## Protein content of mouse liver from hepatocyte PDI-knockout and floxed control mice (1 to 303 of 3940)

Livers from mice lacking protein disulfide isomerase (PDI, encoded by P4hb) specifically in hepatocytes, through albumin-promoter-driven Cre deletion of a floxed gene, were pooled and measured together with livers from floxed mice without Cre. PDI is an abundant endoplasmic reticulum enzyme that forms and rearranges disulfide bonds in newly made secretory and membrane proteins. Each genotype's pool was ground, digested and labelled with isobaric tags before fractionation and LC-MS/MS.

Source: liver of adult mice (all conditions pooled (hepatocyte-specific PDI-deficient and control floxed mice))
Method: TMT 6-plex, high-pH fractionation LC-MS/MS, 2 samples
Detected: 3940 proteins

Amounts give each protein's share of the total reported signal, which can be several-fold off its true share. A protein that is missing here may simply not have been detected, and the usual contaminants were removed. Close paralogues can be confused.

1. Cps1, Carbamoyl-phosphate synthase [ammonia], mitochondrial [Q8C196]: 1.6%
2. Aldh1l1, Cytosolic 10-formyltetrahydrofolate dehydrogenase [Q8R0Y6]: 0.44%
3. Gstm1, Glutathione S-transferase Mu 1 [P10649]: 0.38%
4. Ass1, Argininosuccinate synthase [P16460]: 0.36%
5. Myh9, Myosin-9 [Q8VDD5]: 0.35%
6. Hspa5, Endoplasmic reticulum chaperone BiP [P20029]: 0.35%
7. Acaa2, 3-ketoacyl-CoA thiolase, mitochondrial [Q8BWT1]: 0.34%
8. Fabp1, Fatty acid-binding protein, liver [P12710]: 0.32%
9. Bhmt, Betaine--homocysteine S-methyltransferase 1 [O35490]: 0.32%
10. Cat, Catalase [P24270]: 0.32%
11. Actg1/Actb, Actin, cytoplasmic 2 [P63260]: 0.32%
12. Hmgcs2, Hydroxymethylglutaryl-CoA synthase, mitochondrial [P54869]: 0.32%
13. Hspa8, Heat shock cognate 71 kDa protein [P63017]: 0.31%
14. Aldh2, Aldehyde dehydrogenase, mitochondrial [P47738]: 0.31%
15. Pygl, Glycogen phosphorylase, liver form [Q9ET01]: 0.31%
16. Idh1, Isocitrate dehydrogenase [NADP] cytoplasmic [O88844]: 0.3%
17. Ahcy, Adenosylhomocysteinase [P50247]: 0.29%
18. Atp5f1b, ATP synthase F(1) complex catalytic subunit beta, mitochondrial [P56480]: 0.29%
19. Krt8, Keratin, type II cytoskeletal 8 [P11679]: 0.28%
20. Hsp90ab1, Heat shock protein HSP 90-beta [P11499]: 0.28%
21. Atp5f1a, ATP synthase F(1) complex subunit alpha, mitochondrial [Q03265]: 0.28%
22. Hspa9, Stress-70 protein, mitochondrial [P38647]: 0.27%
23. Fasn, Fatty acid synthase [P19096]: 0.27%
24. Hadha, Trifunctional enzyme subunit alpha, mitochondrial [Q8BMS1]: 0.27%
25. Gapdh, Glyceraldehyde-3-phosphate dehydrogenase [P16858]: 0.27%
26. Pc, Pyruvate carboxylase, mitochondrial [Q05920]: 0.27%
27. Sptan1, Spectrin alpha chain, non-erythrocytic 1 [P16546]: 0.27%
28. Alb, Albumin [P07724]: 0.27%
29. Hsp90b1, Endoplasmin [P08113]: 0.25%
30. Cltc, Clathrin heavy chain 1 [Q68FD5]: 0.25%
31. Glud1, Glutamate dehydrogenase 1, mitochondrial [P26443]: 0.25%
32. Rgn, Regucalcin [Q64374]: 0.24%
33. Aldob, Fructose-bisphosphate aldolase B [Q91Y97]: 0.23%
34. Rrbp1, Ribosome-binding protein 1 [Q99PL5]: 0.23%
35. Arg1, Arginase-1 [Q61176]: 0.23%
36. Acox1, Peroxisomal acyl-coenzyme A oxidase 1 [Q9R0H0]: 0.23%
37. Hpd, 4-hydroxyphenylpyruvate dioxygenase [P49429]: 0.23%
38. Plec, Plectin [Q9QXS1]: 0.21%
39. Acsl1, Long-chain-fatty-acid--CoA ligase 1 [P41216]: 0.21%
40. Pdia4, Protein disulfide-isomerase A4 [P08003]: 0.21%
41. Eno1, Alpha-enolase [P17182]: 0.21%
42. Hspd1, 60 kDa heat shock protein, mitochondrial [P63038]: 0.2%
43. Fbp1, Fructose-1,6-bisphosphatase 1 [Q9QXD6]: 0.2%
44. Dync1h1, Cytoplasmic dynein 1 heavy chain 1 [Q9JHU4]: 0.2%
45. Ehhadh, Peroxisomal bifunctional enzyme [Q9DBM2]: 0.2%
46. Aldh1a1, Aldehyde dehydrogenase 1A1 [P24549]: 0.2%
47. Actn4, Alpha-actinin-4 [P57780]: 0.2%
48. Eprs1, Bifunctional glutamate/proline--tRNA ligase [Q8CGC7]: 0.2%
49. Scp2, Sterol carrier protein 2 [P32020]: 0.19%
50. Aco2, Aconitate hydratase, mitochondrial [Q99KI0]: 0.19%
51. Otc, Ornithine transcarbamylase, mitochondrial [P11725]: 0.19%
52. Eef1a1, Elongation factor 1-alpha 1 [P10126]: 0.19%
53. Eef2, Elongation factor 2 [P58252]: 0.19%
54. H2bc12/H2bc7/Hist1h2bp/…, Histone H2B type 1-K [Q8CGP1]: 0.19%
55. Tln1, Talin-1 [P26039]: 0.19%
56. Ces1d, Carboxylesterase 1D [Q8VCT4]: 0.19%
57. Slc27a2, Long-chain fatty acid transport protein 2 [O35488]: 0.19%
58. Mthfd1, C-1-tetrahydrofolate synthase, cytoplasmic [Q922D8]: 0.19%
59. Pdia3, Protein disulfide-isomerase A3 [P27773]: 0.19%
60. Cyp2a12, Cytochrome P450 2A12 [P56593]: 0.18%
61. C3, Complement C3 [P01027]: 0.18%
62. Gsta3, Glutathione S-transferase A3 [P30115]: 0.18%
63. Iqgap2, Ras GTPase-activating-like protein IQGAP2 [Q3UQ44]: 0.18%
64. Mdh2, Malate dehydrogenase, mitochondrial [P08249]: 0.18%
65. Pgk1, Phosphoglycerate kinase 1 [P09411]: 0.18%
66. Glul, Glutamine synthetase [P15105]: 0.18%
67. Acly, ATP-citrate synthase [Q91V92]: 0.18%
68. Acat1, Acetyl-CoA acetyltransferase, mitochondrial [Q8QZT1]: 0.18%
69. Adh1, Alcohol dehydrogenase 1 [P00329]: 0.17%
70. Ca3, Carbonic anhydrase 3 [P16015]: 0.17%
71. P4hb, Protein disulfide-isomerase [P09103]: 0.17%
72. Sptbn1, Spectrin beta chain, non-erythrocytic 1 [Q62261]: 0.17%
73. Sardh, Sarcosine dehydrogenase, mitochondrial [Q99LB7]: 0.17%
74. Sord, Sorbitol dehydrogenase [Q64442]: 0.17%
75. Flnb, Filamin-B [Q80X90]: 0.17%
76. Mat1a, S-adenosylmethionine synthase isoform type-1 [Q91X83]: 0.17%
77. Cyp2c29, Cytochrome P450 2C29 [Q64458]: 0.17%
78. Mttp, Microsomal triglyceride transfer protein large subunit [O08601]: 0.16%
79. Krt18, Keratin, type I cytoskeletal 18 [P05784]: 0.16%
80. Lrp1, Prolow-density lipoprotein receptor-related protein 1 [Q91ZX7]: 0.16%
81. Aldh6a1, Methylmalonate-semialdehyde/malonate-semialdehyde dehydrogenase [acylating], mitochondrial [Q9EQ20]: 0.16%
82. Vcp, Transitional endoplasmic reticulum ATPase [Q01853]: 0.16%
83. Prdx1, Peroxiredoxin-1 [P35700]: 0.16%
84. Selenbp1, Methanethiol oxidase [P17563]: 0.16%
85. Hdlbp, Vigilin [Q8VDJ3]: 0.15%
86. Calr, Calreticulin [P14211]: 0.15%
87. Vwa8, von Willebrand factor A domain-containing protein 8 [Q8CC88]: 0.15%
88. Akr1c6, Estradiol 17 beta-dehydrogenase 5 [P70694]: 0.15%
89. Asl, Argininosuccinate lyase [Q91YI0]: 0.15%
90. Dsp, Desmoplakin [E9Q557]: 0.15%
91. Aass, Alpha-aminoadipic semialdehyde synthase, mitochondrial [Q99K67]: 0.15%
92. Gpx1, Glutathione peroxidase 1 [P11352]: 0.14%
93. Got2, Aspartate aminotransferase, mitochondrial [P05202]: 0.14%
94. Vcl, Vinculin [Q64727]: 0.14%
95. Acsf2, Medium-chain acyl-CoA ligase ACSF2, mitochondrial [Q8VCW8]: 0.14%
96. Tf, Serotransferrin [Q921I1]: 0.14%
97. Uox, Uricase [P25688]: 0.14%
98. Acadvl, Very long-chain specific acyl-CoA dehydrogenase, mitochondrial [P50544]: 0.14%
99. Etfa, Electron transfer flavoprotein subunit alpha, mitochondrial [Q99LC5]: 0.14%
100. Lap3, Cytosol aminopeptidase [Q9CPY7]: 0.14%
101. Tubb4b/Tubb4a, Tubulin beta-4B chain [P68372]: 0.13%
102. Lrpprc, Leucine-rich PPR motif-containing protein, mitochondrial [Q6PB66]: 0.13%
103. Hgd, Homogentisate 1,2-dioxygenase [O09173]: 0.13%
104. Ftcd, Formimidoyltransferase-cyclodeaminase [Q91XD4]: 0.13%
105. Dpyd, Dihydropyrimidine dehydrogenase [NADP(+)] [Q8CHR6]: 0.13%
106. Rdh7, Retinol dehydrogenase 7 [O88451]: 0.13%
107. Mdh1, Malate dehydrogenase, cytoplasmic [P14152]: 0.13%
108. Tkt, Transketolase [P40142]: 0.13%
109. Dmgdh, Dimethylglycine dehydrogenase, mitochondrial [Q9DBT9]: 0.13%
110. Ndufs1, NADH-ubiquinone oxidoreductase 75 kDa subunit, mitochondrial [Q91VD9]: 0.13%
111. Hsp90aa1, Heat shock protein HSP 90-alpha [P07901]: 0.13%
112. Ephx2, Bifunctional epoxide hydrolase 2 [P34914]: 0.13%
113. Sdha, Succinate dehydrogenase [ubiquinone] flavoprotein subunit, mitochondrial [Q8K2B3]: 0.13%
114. Aldh9a1, 4-trimethylaminobutyraldehyde dehydrogenase [Q9JLJ2]: 0.13%
115. Prdx6, Peroxiredoxin-6 [O08709]: 0.13%
116. Atp2a2, Sarcoplasmic/endoplasmic reticulum calcium ATPase 2 [O55143]: 0.13%
117. Acsm1, Acyl-coenzyme A synthetase ACSM1, mitochondrial [Q91VA0]: 0.13%
118. Cyp2c40, Cytochrome P450 2C40 [P56657]: 0.12%
119. Hspa4, Heat shock 70 kDa protein 4 [Q61316]: 0.12%
120. Hbb-b1/Hbb-b2, Hemoglobin subunit beta-1 [P02088]: 0.12%
121. Apob, Apolipoprotein B-100 [E9Q414]: 0.12%
122. Aldh8a1, 2-aminomuconic semialdehyde dehydrogenase [Q8BH00]: 0.12%
123. Tkfc, Triokinase/FMN cyclase [Q8VC30]: 0.12%
124. Cyp3a11, Cytochrome P450 3A11 [Q64459]: 0.12%
125. Stat1, Signal transducer and activator of transcription 1 [P42225]: 0.12%
126. Anxa6, Annexin A6 [P14824]: 0.12%
127. Ywhae, 14-3-3 protein epsilon [P62259]: 0.12%
128. Atp1a1, Sodium/potassium-transporting ATPase subunit alpha-1 [Q8VDN2]: 0.12%
129. Pgm1, Phosphoglucomutase-1 [Q9D0F9]: 0.12%
130. Idh2, Isocitrate dehydrogenase [NADP], mitochondrial [P54071]: 0.12%
131. Tufm, Elongation factor Tu, mitochondrial [Q8BFR5]: 0.12%
132. Aco1, Cytoplasmic aconitate hydratase [P28271]: 0.11%
133. Hyou1, Hypoxia up-regulated protein 1 [Q9JKR6]: 0.11%
134. Shmt1, Serine hydroxymethyltransferase, cytosolic [P50431]: 0.11%
135. Sod1, Superoxide dismutase [Cu-Zn] [P08228]: 0.11%
136. Nnt, NAD(P) transhydrogenase, mitochondrial [Q61941]: 0.11%
137. Fah, Fumarylacetoacetase [P35505]: 0.11%
138. Immt, MICOS complex subunit Mic60 [Q8CAQ8]: 0.11%
139. Acsl5, Long-chain-fatty-acid--CoA ligase 5 [Q8JZR0]: 0.11%
140. Tpi1, Triosephosphate isomerase [P17751]: 0.11%
141. Aifm1, Apoptosis-inducing factor 1, mitochondrial [Q9Z0X1]: 0.11%
142. Mup2, Major urinary protein 2 [P11589]: 0.11%
143. Rdx, Radixin [P26043]: 0.11%
144. Aldh7a1, Alpha-aminoadipic semialdehyde dehydrogenase [Q9DBF1]: 0.11%
145. Fh, Fumarate hydratase, mitochondrial [P97807]: 0.11%
146. Pck1, Phosphoenolpyruvate carboxykinase, cytosolic [GTP] [Q9Z2V4]: 0.11%
147. Prdx5, Peroxiredoxin-5, mitochondrial [P99029]: 0.11%
148. Cyp2a5, Cytochrome P450 2A5 [P20852]: 0.11%
149. Canx, Calnexin [P35564]: 0.11%
150. Atp5f1c, ATP synthase F(1) complex subunit gamma, mitochondrial [Q91VR2]: 0.11%
151. Pcca, Propionyl-CoA carboxylase alpha chain, mitochondrial [Q91ZA3]: 0.11%
152. Ech1, Delta(3,5)-Delta(2,4)-dienoyl-CoA isomerase, mitochondrial [O35459]: 0.11%
153. Ppia, Peptidyl-prolyl cis-trans isomerase A [P17742]: 0.11%
154. Suclg2, Succinate--CoA ligase [GDP-forming] subunit beta, mitochondrial [Q9Z2I8]: 0.11%
155. Etfb, Electron transfer flavoprotein subunit beta [Q9DCW4]: 0.11%
156. Cyp2d26, Cytochrome P450 2D26 [Q8CIM7]: 0.11%
157. Por, NADPH--cytochrome P450 reductase [P37040]: 0.11%
158. Uroc1, Urocanate hydratase [Q8VC12]: 0.11%
159. Etfdh, Electron transfer flavoprotein-ubiquinone oxidoreductase, mitochondrial [Q921G7]: 0.11%
160. Cyp1a2, Cytochrome P450 1A2 [P00186]: 0.11%
161. Tst, Thiosulfate sulfurtransferase [P52196]: 0.11%
162. Acaca, Acetyl-CoA carboxylase 1 [Q5SWU9]: 0.11%
163. Stip1, Stress-induced-phosphoprotein 1 [Q60864]: 0.11%
164. Hacl1, 2-hydroxyacyl-CoA lyase 1 [Q9QXE0]: 0.11%
165. Qdpr, Dihydropteridine reductase [Q8BVI4]: 0.1%
166. Sucla2, Succinate--CoA ligase [ADP-forming] subunit beta, mitochondrial [Q9Z2I9]: 0.1%
167. Eif4a1, Eukaryotic initiation factor 4A-I [P60843]: 0.1%
168. Fmo5, Flavin-containing monooxygenase 5 [P97872]: 0.1%
169. Gpt, Alanine aminotransferase 1 [Q8QZR5]: 0.1%
170. Slc25a13, Electrogenic aspartate/glutamate antiporter SLC25A13, mitochondrial [Q9QXX4]: 0.1%
171. Hsd17b4, Peroxisomal multifunctional enzyme type 2 [P51660]: 0.1%
172. Xdh, Xanthine dehydrogenase/oxidase [Q00519]: 0.1%
173. Vim, Vimentin [P20152]: 0.1%
174. Gdi2, Rab GDP dissociation inhibitor beta [Q61598]: 0.1%
175. Inmt, Indolethylamine N-methyltransferase [P40936]: 0.1%
176. Tars1, Threonine--tRNA ligase 1, cytoplasmic [Q9D0R2]: 0.1%
177. Aldh1b1, Aldehyde dehydrogenase X, mitochondrial [Q9CZS1]: 0.1%
178. Acaa1b, 3-ketoacyl-CoA thiolase B, peroxisomal [Q8VCH0]: 0.1%
179. Glyat, Glycine N-acyltransferase [Q91XE0]: 0.1%
180. Mmut, Methylmalonyl-CoA mutase, mitochondrial [P16332]: 0.1%
181. Tuba1b, Tubulin alpha-1B chain [P05213]: 0.1%
182. Uggt1, UDP-glucose:glycoprotein glucosyltransferase 1 [Q6P5E4]: 0.1%
183. Ugp2, UTP--glucose-1-phosphate uridylyltransferase [Q91ZJ5]: 0.1%
184. Me1, NADP-dependent malic enzyme [P06801]: 0.1%
185. Ldha, L-lactate dehydrogenase A chain [P06151]: 0.099%
186. Fn1, Fibronectin [P11276]: 0.099%
187. Tgm2, Protein-glutamine gamma-glutamyltransferase 2 [P21981]: 0.098%
188. Snd1, Staphylococcal nuclease domain-containing protein 1 [Q78PY7]: 0.098%
189. Gm4952, Glycine N-acyltransferase-like protein [Q5FW57]: 0.098%
190. Hadhb, Trifunctional enzyme subunit beta, mitochondrial [Q99JY0]: 0.098%
191. Ces1f, Carboxylesterase 1F [Q91WU0]: 0.098%
192. Eci1, Enoyl-CoA delta isomerase 1, mitochondrial [P42125]: 0.097%
193. Aox3, Aldehyde oxidase 3 [G3X982]: 0.096%
194. Adk, Adenosine kinase [P55264]: 0.096%
195. Psmc3, 26S proteasome regulatory subunit 6A [O88685]: 0.096%
196. Iigp1, Interferon-inducible GTPase 1 [Q9QZ85]: 0.096%
197. Eif3a, Eukaryotic translation initiation factor 3 subunit A [P23116]: 0.095%
198. Gulo, L-gulonolactone oxidase [P58710]: 0.095%
199. Ak2, Adenylate kinase 2, mitochondrial [Q9WTP6]: 0.095%
200. Pa2g4, Proliferation-associated protein 2G4 [P50580]: 0.094%
201. Ap1b1, AP-1 complex subunit beta-1 [O35643]: 0.094%
202. Rida, 2-iminobutanoate/2-iminopropanoate deaminase [P52760]: 0.094%
203. Pccb, Propionyl-CoA carboxylase beta chain, mitochondrial [Q99MN9]: 0.093%
204. Cct8, T-complex protein 1 subunit theta [P42932]: 0.093%
205. Cyp2e1, Cytochrome P450 2E1 [Q05421]: 0.093%
206. Uba1, Ubiquitin-like modifier-activating enzyme 1 [Q02053]: 0.093%
207. Adh5, Alcohol dehydrogenase class-3 [P28474]: 0.093%
208. Gpd1, Glycerol-3-phosphate dehydrogenase [NAD(+)], cytoplasmic [P13707]: 0.092%
209. Slc25a5, ADP/ATP translocase 2 [P51881]: 0.092%
210. Rps27a/Ubb/Ubc, Ubiquitin-ribosomal protein eS31 fusion protein [P62983]: 0.092%
211. Pnp, Purine nucleoside phosphorylase [P23492]: 0.092%
212. Pabpc1, Polyadenylate-binding protein 1 [P29341]: 0.091%
213. Aldh4a1, Delta-1-pyrroline-5-carboxylate dehydrogenase, mitochondrial [Q8CHT0]: 0.091%
214. Gstz1, Maleylacetoacetate isomerase [Q9WVL0]: 0.091%
215. Echs1, Enoyl-CoA hydratase, mitochondrial [Q8BH95]: 0.091%
216. Haao, 3-hydroxyanthranilate 3,4-dioxygenase [Q78JT3]: 0.09%
217. Taldo1, Transaldolase [Q93092]: 0.09%
218. Mccc1, Methylcrotonoyl-CoA carboxylase subunit alpha, mitochondrial [Q99MR8]: 0.09%
219. Kmo, Kynurenine 3-monooxygenase [Q91WN4]: 0.09%
220. Got1, Aspartate aminotransferase, cytoplasmic [P05201]: 0.089%
221. Pah, Phenylalanine-4-hydroxylase [P16331]: 0.089%
222. Abcd3, ATP-binding cassette sub-family D member 3 [P55096]: 0.089%
223. Hsd11b1, 11-beta-hydroxysteroid dehydrogenase 1 [P50172]: 0.089%
224. Papss2, Bifunctional 3'-phosphoadenosine 5'-phosphosulfate synthase 2 [O88428]: 0.088%
225. Hnrnpu, Heterogeneous nuclear ribonucleoprotein U [Q8VEK3]: 0.088%
226. Pls3, Plastin-3 [Q99K51]: 0.088%
227. Erap1, Endoplasmic reticulum aminopeptidase 1 [Q9EQH2]: 0.088%
228. Hibch, 3-hydroxyisobutyryl-CoA hydrolase, mitochondrial [Q8QZS1]: 0.088%
229. Gpd2, Glycerol-3-phosphate dehydrogenase, mitochondrial [Q64521]: 0.088%
230. Dars1, Aspartate--tRNA ligase, cytoplasmic [Q922B2]: 0.087%
231. Sec31a, Protein transport protein Sec31A [Q3UPL0]: 0.086%
232. Cpt2, Carnitine O-palmitoyltransferase 2, mitochondrial [P52825]: 0.086%
233. Ogdh, 2-oxoglutarate dehydrogenase complex component E1 [Q60597]: 0.086%
234. Lonp1, Lon protease homolog, mitochondrial [Q8CGK3]: 0.086%
235. Ganab, Neutral alpha-glucosidase AB [Q8BHN3]: 0.085%
236. Hnrnpa2b1, Heterogeneous nuclear ribonucleoproteins A2/B1 [O88569]: 0.085%
237. Prodh, Proline dehydrogenase 1, mitochondrial [Q9WU79]: 0.085%
238. Oat, Ornithine aminotransferase, mitochondrial [P29758]: 0.085%
239. Ak3, GTP:AMP phosphotransferase AK3, mitochondrial [Q9WTP7]: 0.085%
240. Gys2, Glycogen [starch] synthase, liver [Q8VCB3]: 0.084%
241. Oplah, 5-oxoprolinase [Q8K010]: 0.084%
242. Agxt2, Alanine--glyoxylate aminotransferase 2, mitochondrial [Q3UEG6]: 0.084%
243. Gstk1, Glutathione S-transferase kappa 1 [Q9DCM2]: 0.084%
244. Mia3, Transport and Golgi organization protein 1 homolog [Q8BI84]: 0.084%
245. Rpn1, Dolichyl-diphosphooligosaccharide--protein glycosyltransferase subunit 1 [Q91YQ5]: 0.083%
246. Mtarc2, Mitochondrial amidoxime reducing component 2 [Q922Q1]: 0.083%
247. Maob, Amine oxidase [flavin-containing] B [Q8BW75]: 0.083%
248. Ivd, Isovaleryl-CoA dehydrogenase, mitochondrial [Q9JHI5]: 0.082%
249. Pdhb, Pyruvate dehydrogenase E1 component subunit beta, mitochondrial [Q9D051]: 0.082%
250. Hspg2, Basement membrane-specific heparan sulfate proteoglycan core protein [Q05793]: 0.082%
251. Ugt1a1, UDP-glucuronosyltransferase 1A1 [Q63886]: 0.082%
252. Eif4g1, Eukaryotic translation initiation factor 4 gamma 1 [Q6NZJ6]: 0.082%
253. Copa, Coatomer subunit alpha [Q8CIE6]: 0.082%
254. Dpys, Dihydropyrimidinase [Q9EQF5]: 0.082%
255. Gsto1, Glutathione S-transferase omega-1 [O09131]: 0.081%
256. Trap1, Heat shock protein 75 kDa, mitochondrial [Q9CQN1]: 0.081%
257. Atp5po, ATP synthase peripheral stalk subunit OSCP, mitochondrial [Q9DB20]: 0.081%
258. Mug1, Murinoglobulin-1 [P28665]: 0.08%
259. Lmna, Prelamin-A/C [P48678]: 0.079%
260. Sult1d1, Sulfotransferase 1 family member D1 [Q3UZZ6]: 0.079%
261. Gc, Vitamin D-binding protein [P21614]: 0.079%
262. Bphl, Serine hydrolase BPHL [Q8R164]: 0.079%
263. Alad, Delta-aminolevulinic acid dehydratase [P10518]: 0.079%
264. Agxt, Alanine--glyoxylate aminotransferase [O35423]: 0.078%
265. Atp5pd, ATP synthase peripheral stalk subunit d, mitochondrial [Q9DCX2]: 0.078%
266. Hadh, Hydroxyacyl-coenzyme A dehydrogenase, mitochondrial [Q61425]: 0.077%
267. Arcn1, Coatomer subunit delta [Q5XJY5]: 0.077%
268. C4b, Complement C4-B [P01029]: 0.077%
269. Rack1, Small ribosomal subunit protein RACK1 [P68040]: 0.077%
270. Rpl5, Large ribosomal subunit protein uL18 [P47962]: 0.077%
271. Kyat3, Kynurenine--oxoglutarate transaminase 3 [Q71RI9]: 0.076%
272. Ddx3x/Ddx3y/D1Pas1, ATP-dependent RNA helicase DDX3X [Q62167]: 0.076%
273. Tomm70, Mitochondrial import receptor subunit TOM70 [Q9CZW5]: 0.076%
274. Bcap31, B-cell receptor-associated protein 31 [Q61335]: 0.076%
275. Ndufa10, NADH dehydrogenase [ubiquinone] 1 alpha subcomplex subunit 10, mitochondrial [Q99LC3]: 0.075%
276. Cct3, T-complex protein 1 subunit gamma [P80318]: 0.075%
277. Dbi, Acyl-CoA-binding protein [P31786]: 0.075%
278. Rnf213, E3 ubiquitin-protein ligase RNF213 [E9Q555]: 0.075%
279. Eea1, Early endosome antigen 1 [Q8BL66]: 0.075%
280. Rnh1, Ribonuclease inhibitor [Q91VI7]: 0.074%
281. Atp5pb, ATP synthase peripheral stalk subunit b, mitochondrial [Q9CQQ7]: 0.074%
282. Stt3a, Dolichyl-diphosphooligosaccharide--protein glycosyltransferase subunit STT3A [P46978]: 0.074%
283. Ces1, Liver carboxylesterase 1 [Q8VCC2]: 0.074%
284. Psmd1, 26S proteasome non-ATPase regulatory subunit 1 [Q3TXS7]: 0.074%
285. Vars1, Valine--tRNA ligase [Q9Z1Q9]: 0.074%
286. Dld, Dihydrolipoyl dehydrogenase, mitochondrial [O08749]: 0.073%
287. Hal, Histidine ammonia-lyase [P35492]: 0.073%
288. Cbs, Cystathionine beta-synthase [Q91WT9]: 0.073%
289. Cyp2f2, Cytochrome P450 2F2 [P33267]: 0.073%
290. Pdcd6ip, Programmed cell death 6-interacting protein [Q9WU78]: 0.073%
291. Ncl, Nucleolin [P09405]: 0.073%
292. Psmc5, 26S proteasome regulatory subunit 8 [P62196]: 0.073%
293. Ywhaz, 14-3-3 protein zeta/delta [P63101]: 0.073%
294. Aadac, Arylacetamide deacetylase [Q99PG0]: 0.073%
295. Pklr, Pyruvate kinase PKLR [P53657]: 0.072%
296. Ap2a2, AP-2 complex subunit alpha-2 [P17427]: 0.072%
297. Mgst1, Microsomal glutathione S-transferase 1 [Q91VS7]: 0.072%
298. Sfpq, Splicing factor, proline- and glutamine-rich [Q8VIJ6]: 0.072%
299. Rars1, Arginine--tRNA ligase, cytoplasmic [Q9D0I9]: 0.071%
300. Pgam1, Phosphoglycerate mutase 1 [Q9DBJ1]: 0.071%
301. Plin2, Perilipin-2 [P43883]: 0.071%
302. Dpp3, Dipeptidyl peptidase 3 [Q99KK7]: 0.071%
303. Pipox, Peroxisomal sarcosine oxidase [Q9D826]: 0.071%

Carbamoyl-phosphate synthase 1 leads the list, and other urea cycle enzymes (argininosuccinate synthase, arginase-1, ornithine transcarbamylase) rank high alongside folate, methionine-cycle, fatty acid oxidation and glycogen enzymes typical of hepatocytes. ER chaperones such as BiP, endoplasmin and PDIA4 are also prominent. Some very large cytoskeletal proteins (myosin-9, spectrin, plectin, dynein heavy chain) rank higher than their molar abundance would suggest, likely because summed reporter intensity favours proteins yielding many peptides. Values are each protein's share of total reporter intensity across the two genotype channels, not absolute amounts. Each channel is a single pool of livers from three mice, so there are no biological replicates.